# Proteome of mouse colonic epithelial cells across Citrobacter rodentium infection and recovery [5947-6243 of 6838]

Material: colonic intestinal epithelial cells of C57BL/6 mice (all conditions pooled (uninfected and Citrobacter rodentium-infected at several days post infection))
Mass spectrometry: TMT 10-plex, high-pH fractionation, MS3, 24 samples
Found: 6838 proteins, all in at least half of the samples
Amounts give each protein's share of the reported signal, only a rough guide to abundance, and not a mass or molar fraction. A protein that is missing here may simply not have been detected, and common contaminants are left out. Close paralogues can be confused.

rank	gene	description	share (ppm)	detected in
5947	Med7	Mediator of RNA polymerase II transcription subunit 7	7.3	16/24
5948	Cdca8	Borealin	7.3	24/24
5949	Ddx28	Probable ATP-dependent RNA helicase DDX28	7.2	24/24
5950	Pias1	E3 SUMO-protein ligase PIAS1	7.2	24/24
5951	Slx9	Ribosome biogenesis protein SLX9 homolog	7.2	24/24
5952	Peds1	Plasmanylethanolamine desaturase 1	7.2	24/24
5953	Rps6ka5	Ribosomal protein S6 kinase alpha-5	7.2	24/24
5954	Pank3	Pantothenate kinase 3	7.2	16/24
5955	Zswim8	Zinc finger SWIM domain-containing protein 8	7.2	24/24
5956	Rai1	Retinoic acid-induced protein 1	7.2	16/24
5957	Arhgap42	Rho GTPase-activating protein 42	7.2	24/24
5958	P01631	Ig kappa chain V-II region 26-10	7.2	24/24
5959	Znf143	Zinc finger protein 143	7.2	24/24
5960	Sdhaf1	Succinate dehydrogenase assembly factor 1, mitochondrial	7.2	16/24
5961	Wdtc1	WD and tetratricopeptide repeats protein 1	7.2	16/24
5962	Mcoln1	Mucolipin-1	7.1	16/24
5963	Skap2	Src kinase-associated phosphoprotein 2	7.1	16/24
5964	Haus1	HAUS augmin-like complex subunit 1	7	24/24
5965	P01864	Ig gamma-2A chain C region secreted form	7	16/24
5966	Etfbkmt	Electron transfer flavoprotein beta subunit lysine methyltransferase	7	24/24
5967	Stat5a	Signal transducer and activator of transcription 5A	7	16/24
5968	Trex1	Three-prime repair exonuclease 1	7	24/24
5969	Smyd5	Protein-lysine N-trimethyltransferase SMYD5	7	16/24
5970	Kifap3	Kinesin-associated protein 3	7	24/24
5971	Lyz2	Lysozyme C-2	7	24/24
5972	Supt4h1a	Transcription elongation factor SPT4-A	7	24/24
5973	Tanc1	Protein TANC1	7	24/24
5974	Mt2	Metallothionein-2	7	24/24
5975	Nol10	Nucleolar protein 10	7	24/24
5976	Cdkn2c	Cyclin-dependent kinase 4 inhibitor C	6.9	16/24
5977	Bcor	BCL-6 corepressor	6.9	24/24
5978	Ell	RNA polymerase II elongation factor ELL	6.9	16/24
5979	Kmt2c	Histone-lysine N-methyltransferase 2C	6.9	24/24
5980	Acyp2	Acylphosphatase-2	6.9	24/24
5981	Elf4	ETS-related transcription factor Elf-4	6.9	24/24
5982	Scg2	Secretogranin-2	6.9	24/24
5983	Stard7	StAR-related lipid transfer protein 7, mitochondrial	6.9	24/24
5984	Kmt2a	Histone-lysine N-methyltransferase 2A	6.9	24/24
5985	Ube2l6	Ubiquitin/ISG15-conjugating enzyme E2 L6	6.9	24/24
5986	Wdhd1	WD repeat and HMG-box DNA-binding protein 1	6.9	24/24
5987	Nek1	Serine/threonine-protein kinase Nek1	6.9	24/24
5988	R3hdm4	R3H domain-containing protein 4	6.9	24/24
5989	Amot	Angiomotin	6.9	24/24
5990	Soat2	Sterol O-acyltransferase 2	6.9	16/24
5991	Cbfb	Core-binding factor subunit beta	6.9	24/24
5992	Rhbdf1	Inactive rhomboid protein 1	6.8	24/24
5993	Cnot7	CCR4-NOT transcription complex subunit 7	6.8	24/24
5994	Kansl3	KAT8 regulatory NSL complex subunit 3	6.8	16/24
5995	Tubal3	Tubulin alpha chain-like 3	6.8	24/24
5996	Rnf7	RING-box protein 2	6.8	24/24
5997	Phrf1	PHD and RING finger domain-containing protein 1	6.8	24/24
5998	Nfix	Nuclear factor 1 X-type	6.8	24/24
5999	Sestd1	SEC14 domain and spectrin repeat-containing protein 1	6.8	16/24
6000	Slc18b1	MFS-type transporter SLC18B1	6.8	24/24
6001	Rgl2	Ral guanine nucleotide dissociation stimulator-like 2	6.8	24/24
6002	Tnk1	Non-receptor tyrosine-protein kinase TNK1	6.7	24/24
6003	Sec14l2	SEC14-like protein 2	6.7	24/24
6004	Nr1h4	Bile acid receptor	6.7	24/24
6005	Clcn4	H(+)/Cl(-) exchange transporter 4	6.7	24/24
6006	Zhx2	Zinc fingers and homeoboxes protein 2	6.7	24/24
6007	Dimt1	Dimethyladenosine transferase	6.7	24/24
6008	Taf8	Transcription initiation factor TFIID subunit 8	6.7	16/24
6009	Rnf170	E3 ubiquitin-protein ligase RNF170	6.7	24/24
6010	Sema3b	Semaphorin-3B	6.7	24/24
6011	Dcun1d3	DCN1-like protein 3	6.7	24/24
6012	Rabepk	Rab9 effector protein with kelch motifs	6.7	16/24
6013	Rabif	Guanine nucleotide exchange factor MSS4	6.7	24/24
6014	Map3k5	Mitogen-activated protein kinase kinase kinase 5	6.7	24/24
6015	Entpd7	Ectonucleoside triphosphate diphosphohydrolase 7	6.7	24/24
6016	Gpr39	G-protein coupled receptor 39	6.6	16/24
6017	Xrcc4	DNA repair protein XRCC4	6.6	24/24
6018	Mon1a	Vacuolar fusion protein MON1 homolog A	6.6	24/24
6019	Isoc2b	Isochorismatase domain-containing protein 2B	6.6	24/24
6020	Glmn	Glomulin	6.6	24/24
6021	Sclt1	Sodium channel and clathrin linker 1	6.6	16/24
6022	Ciao2a	Cytosolic iron-sulfur assembly component 2A	6.6	24/24
6023	Abt1	Activator of basal transcription 1	6.6	16/24
6024	Smim7	Small integral membrane protein 7	6.6	16/24
6025	Kdm1b	Lysine-specific histone demethylase 1B	6.6	16/24
6026	Dcaf11	DDB1- and CUL4-associated factor 11	6.6	24/24
6027	Pitpnm1	Membrane-associated phosphatidylinositol transfer protein 1	6.6	16/24
6028	Klhl9	Kelch-like protein 9	6.6	16/24
6029	Sos1	Son of sevenless homolog 1	6.6	24/24
6030	B3gnt6	Acetylgalactosaminyl-O-glycosyl-glycoprotein beta-1,3-N-acetylglucosaminyltransferase	6.6	24/24
6031	Mmp15	Matrix metalloproteinase-15	6.6	24/24
6032	Nr2c1	Nuclear receptor subfamily 2 group C member 1	6.6	16/24
6033	Mtmr2	Phosphatidylinositol-3,5-bisphosphate 3-phosphatase MTMR2	6.6	24/24
6034	Ahsa2	Activator of 90 kDa heat shock protein ATPase homolog 2	6.6	24/24
6035	Lipe	Hormone-sensitive lipase	6.5	24/24
6036	Egln1	Egl nine homolog 1	6.5	24/24
6037	Iqsec2	IQ motif and SEC7 domain-containing protein 2	6.5	24/24
6038	Prim1	DNA primase small subunit	6.5	16/24
6039	Atp1b2	Sodium/potassium-transporting ATPase subunit beta-2	6.5	16/24
6040	Fbxo7	F-box only protein 7	6.5	16/24
6041	Ppp1r13l	RelA-associated inhibitor	6.5	24/24
6042	Znf740	Zinc finger protein 740	6.5	23/24
6043	Tmem68	DGAT1/2-independent enzyme synthesizing storage lipids	6.5	16/24
6044	Psd3	PH and SEC7 domain-containing protein 3	6.4	24/24
6045	Phc2	Polyhomeotic-like protein 2	6.4	24/24
6046	Chac2	Putative glutathione-specific gamma-glutamylcyclotransferase 2	6.4	24/24
6047	Mindy3	Ubiquitin carboxyl-terminal hydrolase MINDY-3	6.4	24/24
6048	Gch1	GTP cyclohydrolase 1	6.4	16/24
6049	Tab2	TGF-beta-activated kinase 1 and MAP3K7-binding protein 2	6.4	24/24
6050	Clk3	Dual specificity protein kinase CLK3	6.4	16/24
6051	Sptssb	Serine palmitoyltransferase small subunit B	6.4	16/24
6052	Slc25a32	Solute carrier family 25 member 32	6.4	16/24
6053	Ezh2	Histone-lysine N-methyltransferase EZH2	6.4	24/24
6054	Icoslg	ICOS ligand	6.4	16/24
6055	Wdr55	WD repeat-containing protein 55	6.4	16/24
6056	Rnaseh2c	Ribonuclease H2 subunit C	6.4	16/24
6057	Irf9	Interferon regulatory factor 9	6.4	16/24
6058	Dgcr8	Microprocessor complex subunit DGCR8	6.3	16/24
6059	Rnf149	E3 ubiquitin-protein ligase RNF149	6.3	24/24
6060	Rpl37	Large ribosomal subunit protein eL37	6.3	16/24
6061	Rab11fip4	Rab11 family-interacting protein 4	6.3	24/24
6062	Kif11	Kinesin-like protein KIF11	6.3	24/24
6063	Borcs7	BLOC-1-related complex subunit 7	6.3	24/24
6064	Chd9	Chromodomain-helicase-DNA-binding protein 9	6.3	16/24
6065	Qtrt1	Queuine tRNA-ribosyltransferase catalytic subunit 1	6.3	24/24
6066	Bloc1s3	Biogenesis of lysosome-related organelles complex 1 subunit 3	6.3	16/24
6067	Hs2st1	Heparan sulfate 2-O-sulfotransferase 1	6.3	24/24
6068	Hat1	Histone acetyltransferase type B catalytic subunit	6.3	24/24
6069	Aurkb	Aurora kinase B	6.3	16/24
6070	Kcnq1	Potassium voltage-gated channel subfamily KQT member 1	6.3	16/24
6071	Mfsd5	Molybdate-anion transporter	6.3	16/24
6072	Pten	Phosphatidylinositol 3,4,5-trisphosphate 3-phosphatase and dual-specificity protein phosphatase PTEN	6.3	24/24
6073	Hook3	Protein Hook homolog 3	6.3	24/24
6074	Pex16	Peroxisomal membrane protein PEX16	6.3	16/24
6075	Tmem201	Transmembrane protein 201	6.3	24/24
6076	Plscr3	Phospholipid scramblase 3	6.2	24/24
6077	Gng10	Guanine nucleotide-binding protein G(I)/G(S)/G(O) subunit gamma-10	6.2	24/24
6078	Dpf3	Zinc finger protein DPF3	6.2	24/24
6079	Cdk2ap1	Cyclin-dependent kinase 2-associated protein 1	6.2	24/24
6080	Dio1	Type I iodothyronine deiodinase	6.2	24/24
6081	Ccl28	C-C motif chemokine 28	6.2	16/24
6082	Isg20l2	Interferon-stimulated 20 kDa exonuclease-like 2	6.2	24/24
6083	Yipf6	Protein YIPF6	6.2	24/24
6084	Tmub2	Transmembrane and ubiquitin-like domain-containing protein 2	6.2	24/24
6085	Pikfyve	1-phosphatidylinositol 3-phosphate 5-kinase	6.2	23/24
6086	Llgl1	Lethal(2) giant larvae protein homolog 1	6.2	24/24
6087	Coil	Coilin	6.2	16/24
6088	Mbtps2	Membrane-bound transcription factor site-2 protease	6.2	24/24
6089	Tsen34	tRNA-splicing endonuclease subunit Sen34	6.2	16/24
6090	Neo1	Neogenin	6.1	24/24
6091	Agrn	Agrin	6.1	24/24
6092	Casp2	Caspase-2	6.1	24/24
6093	Rxrb	Retinoic acid receptor RXR-beta	6.1	24/24
6094	Sirt7	NAD-dependent protein deacetylase sirtuin-7	6.1	16/24
6095	Rps6kb1	Ribosomal protein S6 kinase beta-1	6.1	24/24
6096	Q9CPS8	Small membrane A-kinase anchor protein	6.1	16/24
6097	Pop7	Ribonuclease P protein subunit p20	6.1	24/24
6098	N4bp2l2	NEDD4-binding protein 2-like 2	6.1	24/24
6099	Nfatc2ip	NFATC2-interacting protein	6	16/24
6100	Aff1	AF4/FMR2 family member 1	6	16/24
6101	Ints15	Integrator complex subunit 15	6	16/24
6102	Tm7sf3	Transmembrane 7 superfamily member 3	6	16/24
6103	Mical3	[F-actin]-monooxygenase MICAL3	6	16/24
6104	Upk3b	Uroplakin-3b	6	16/24
6105	Nfkbib	NF-kappa-B inhibitor beta	6	24/24
6106	Mpdu1	Mannose-P-dolichol utilization defect 1 protein	6	24/24
6107	Bgn	Biglycan	6	16/24
6108	Ctdnep1	CTD nuclear envelope phosphatase 1	6	16/24
6109	Pcgf2	Polycomb group RING finger protein 2	6	16/24
6110	Mettl13	eEF1A lysine and N-terminal methyltransferase	6	24/24
6111	Tmem260	Protein O-mannosyl-transferase TMEM260	6	16/24
6112	Rbl1	Retinoblastoma-like protein 1	5.9	24/24
6113	B3galt4	Beta-1,3-galactosyltransferase 4	5.9	24/24
6114	Vsig2	V-set and immunoglobulin domain-containing protein 2	5.9	16/24
6115	Rexo1	RNA exonuclease 1 homolog	5.9	16/24
6116	Q9CQ90	Uncharacterized protein C9orf85 homolog	5.9	16/24
6117	Ciao3	Cytosolic iron-sulfur assembly component 3	5.9	24/24
6118	Q9D8L0	Uncharacterized protein C11orf52 homolog	5.9	16/24
6119	Polr1b	DNA-directed RNA polymerase I subunit RPA2	5.9	24/24
6120	Prdm10	PR domain zinc finger protein 10	5.9	24/24
6121	Dazap2	DAZ-associated protein 2	5.9	16/24
6122	Ss18l1	Calcium-responsive transactivator	5.8	24/24
6123	Slc6a9	Sodium- and chloride-dependent glycine transporter 1	5.8	24/24
6124	Tcf12	Transcription factor 12	5.8	16/24
6125	Cybb	NADPH oxidase 2	5.8	16/24
6126	Atraid	All-trans retinoic acid-induced differentiation factor	5.8	24/24
6127	Etnk1	Ethanolamine kinase 1	5.8	16/24
6128	Nsun5	28S rRNA (cytosine-C(5))-methyltransferase	5.8	16/24
6129	Yif1a	Protein YIF1A	5.8	24/24
6130	Mfge8	Lactadherin	5.8	24/24
6131	Chic2	Cysteine-rich hydrophobic domain-containing protein 2	5.7	16/24
6132	Fbxo11	F-box only protein 11	5.7	24/24
6133	Vps26c	Vacuolar protein sorting-associated protein 26C	5.7	16/24
6134	Asb13	Ankyrin repeat and SOCS box protein 13	5.7	24/24
6135	Crlf3	Cytokine receptor-like factor 3	5.7	24/24
6136	Ddx31	ATP-dependent DNA helicase DDX31	5.7	16/24
6137	Degs2	Sphingolipid delta(4)-desaturase/C4-monooxygenase DES2	5.7	24/24
6138	Atxn1l	Ataxin-1-like	5.7	16/24
6139	Washc3	WASH complex subunit 3	5.6	16/24
6140	Imp4	U3 small nucleolar ribonucleoprotein protein IMP4	5.6	24/24
6141	Nusap1	Nucleolar and spindle-associated protein 1	5.6	24/24
6142	Dnajc14	DnaJ homolog subfamily C member 14	5.6	24/24
6143	Msl3	MSL complex subunit 3	5.6	24/24
6144	Cnnm3	Metal transporter CNNM3	5.6	16/24
6145	Rbpj	Recombining binding protein suppressor of hairless	5.6	24/24
6146	Ophn1	Oligophrenin-1	5.6	24/24
6147	Gramd1c	Protein Aster-C	5.6	24/24
6148	Aldh3b1	Aldehyde dehydrogenase family 3 member B1	5.6	16/24
6149	Zkscan1	Zinc finger protein with KRAB and SCAN domains 1	5.6	16/24
6150	Smcr8	Guanine nucleotide exchange protein SMCR8	5.5	24/24
6151	Dennd6a	Protein DENND6A	5.5	16/24
6152	Yju2	Splicing factor YJU2	5.5	24/24
6153	Elovl5	Very long chain fatty acid elongase 5	5.5	24/24
6154	Parp2	Poly [ADP-ribose] polymerase 2	5.5	24/24
6155	Ip6k1	Inositol hexakisphosphate kinase 1	5.5	16/24
6156	Trim62	E3 ubiquitin-protein ligase TRIM62	5.5	16/24
6157	Pacs2	Phosphofurin acidic cluster sorting protein 2	5.5	24/24
6158	Usp30	Ubiquitin carboxyl-terminal hydrolase 30	5.5	16/24
6159	Metap1d	Methionine aminopeptidase 1D, mitochondrial	5.5	16/24
6160	Stn1	CST complex subunit STN1	5.5	16/24
6161	Derpc	Decreased expression in renal and prostate cancer protein	5.5	24/24
6162	Stk26	Serine/threonine-protein kinase 26	5.5	16/24
6163	Plcg1	1-phosphatidylinositol 4,5-bisphosphate phosphodiesterase gamma-1	5.4	16/24
6164	Ubac1	Ubiquitin-associated domain-containing protein 1	5.4	24/24
6165	Adgrl2	Adhesion G protein-coupled receptor L2	5.4	24/24
6166	Tnfrsf1b	Tumor necrosis factor receptor superfamily member 1B	5.4	24/24
6167	Ccn1	CCN family member 1	5.4	24/24
6168	Klhdc7a	Kelch domain-containing protein 7A	5.4	24/24
6169	Tmtc4	Protein O-mannosyl-transferase TMTC4	5.4	16/24
6170	Snx19	Sorting nexin-19	5.4	16/24
6171	Ahdc1	Transcription factor Gibbin	5.4	24/24
6172	Ap3s2	AP-3 complex subunit sigma-2	5.4	24/24
6173	Tbc1d5	TBC1 domain family member 5	5.4	24/24
6174	Snx33	Sorting nexin-33	5.4	16/24
6175	Grem1	Gremlin-1	5.4	24/24
6176	Scd2	Stearoyl-CoA desaturase 2	5.4	16/24
6177	Lnx2	Ligand of Numb protein X 2	5.4	24/24
6178	Prelid1	PRELI domain-containing protein 1, mitochondrial	5.4	16/24
6179	Tango2	Transport and Golgi organization 2 homolog	5.3	24/24
6180	Slc39a14	Metal cation symporter ZIP14	5.3	16/24
6181	Nherf2	Na(+)/H(+) exchange regulatory cofactor NHE-RF2	5.3	16/24
6182	Epb42	Protein 4.2	5.3	24/24
6183	Nox1	NADPH oxidase 1	5.3	16/24
6184	Ephb3	Ephrin type-B receptor 3	5.3	24/24
6185	Pdha2	Pyruvate dehydrogenase E1 component subunit alpha, testis-specific form, mitochondrial	5.3	16/24
6186	Meak7	MTOR-associated protein MEAK7	5.3	24/24
6187	Dnajc15	DnaJ homolog subfamily C member 15	5.3	16/24
6188	Drosha	Ribonuclease 3	5.3	24/24
6189	Mzb1	Marginal zone B- and B1-cell-specific protein	5.2	16/24
6190	Capn9	Calpain-9	5.2	16/24
6191	Ighmbp2	DNA-binding protein SMUBP-2	5.2	24/24
6192	Arhgef38	Rho guanine nucleotide exchange factor 38	5.2	16/24
6193	Tmem171	Transmembrane protein 171	5.2	24/24
6194	Ogfod1	Prolyl 3-hydroxylase OGFOD1	5.2	16/24
6195	Pithd1	PITH domain-containing protein 1	5.2	24/24
6196	Chrac1	Chromatin accessibility complex protein 1	5.2	16/24
6197	Aggf1	Angiogenic factor with G patch and FHA domains 1	5.2	24/24
6198	Snrnp48	U11/U12 small nuclear ribonucleoprotein 48 kDa protein	5.2	24/24
6199	Xylb	Xylulose kinase	5.2	24/24
6200	Smad3	Mothers against decapentaplegic homolog 3	5.2	24/24
6201	Hikeshi	Protein Hikeshi	5.2	16/24
6202	Polr3b	DNA-directed RNA polymerase III subunit RPC2	5.2	24/24
6203	Camkmt	Calmodulin-lysine N-methyltransferase	5.2	16/24
6204	Glmp	Glycosylated lysosomal membrane protein	5.2	24/24
6205	Commd2	COMM domain-containing protein 2	5.1	24/24
6206	Xpot	Exportin-T	5.1	24/24
6207	Trmt1	tRNA (guanine(26)-N(2))-dimethyltransferase	5.1	24/24
6208	Pcnx3	Pecanex-like protein 3	5.1	16/24
6209	Foxa3	Hepatocyte nuclear factor 3-gamma	5.1	16/24
6210	Kctd3	BTB/POZ domain-containing protein KCTD3	5.1	24/24
6211	Kmt5a	N-lysine methyltransferase KMT5A	5.1	16/24
6212	Tysnd1	Peroxisomal leader peptide-processing protease	5.1	24/24
6213	Mapre3	Microtubule-associated protein RP/EB family member 3	5.1	24/24
6214	Cdc34	Ubiquitin-conjugating enzyme E2 R1	5.1	16/24
6215	Areg	Amphiregulin	5.1	16/24
6216	Dennd1b	DENN domain-containing protein 1B	5.1	24/24
6217	Emg1	Ribosomal RNA small subunit methyltransferase NEP1	5.1	24/24
6218	Slc28a3	Solute carrier family 28 member 3	5.1	24/24
6219	Atp1a3	Sodium/potassium-transporting ATPase subunit alpha-3	5	24/24
6220	Morc2a	ATPase MORC2A	5	24/24
6221	Dnase2	Deoxyribonuclease-2-alpha	5	16/24
6222	Sdad1	Protein SDA1 homolog	5	24/24
6223	P01843	Ig lambda-1 chain C region	5	16/24
6224	Rap1gap	Rap1 GTPase-activating protein 1	5	16/24
6225	Zmym4	Zinc finger MYM-type protein 4	5	16/24
6226	Gnl3l	Guanine nucleotide-binding protein-like 3-like protein	5	24/24
6227	Col6a1	Collagen alpha-1(VI) chain	5	24/24
6228	Evl	Ena/VASP-like protein	5	16/24
6229	Polr3f	DNA-directed RNA polymerase III subunit RPC6	5	16/24
6230	Rbmxl1	RNA binding motif protein, X-linked-like-1	5	16/24
6231	Usp12	Ubiquitin carboxyl-terminal hydrolase 12	4.9	24/24
6232	Slc25a42	Mitochondrial coenzyme A transporter SLC25A42	4.9	16/24
6233	Rgn	Regucalcin	4.9	24/24
6234	Wipi2	WD repeat domain phosphoinositide-interacting protein 2	4.9	16/24
6235	Ppp1r15b	Protein phosphatase 1 regulatory subunit 15B	4.9	24/24
6236	Atp23	Mitochondrial inner membrane protease ATP23 homolog	4.9	16/24
6237	Mphosph8	M-phase phosphoprotein 8	4.9	16/24
6238	Sec61a2	Protein transport protein Sec61 subunit alpha isoform 2	4.9	24/24
6239	Ube2e1	Ubiquitin-conjugating enzyme E2 E1	4.9	24/24
6240	Rbm34	RNA-binding protein 34	4.9	16/24
6241	Cep164	Centrosomal protein of 164 kDa	4.9	16/24
6242	Polr2m	DNA-directed RNA polymerase II subunit GRINL1A	4.9	16/24
6243	Gas6	Growth arrest-specific protein 6	4.9	16/24